UBC5B – Ubiquitin-conjugating enzyme E2 5B, Oryza sativa

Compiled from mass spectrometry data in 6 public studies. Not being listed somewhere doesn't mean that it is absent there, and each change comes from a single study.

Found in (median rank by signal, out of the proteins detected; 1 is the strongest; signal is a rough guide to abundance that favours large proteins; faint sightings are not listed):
* shoot	rank 520 of 4300 (1 study)
* shoot (Oryza sativa with Rhizoctonia solani)	rank 570 of 4300 (1 study)
* seedling	rank 1100 of 4200 (1 study)
* leaf (Oryza sativa with Magnaporthe oryzae)	rank 840 of 2300 (1 study)
* leaf	rank 1500 of 7500 (3 studies, 400 to 4600)
* cultured cells	rank 860 of 1900 (1 study)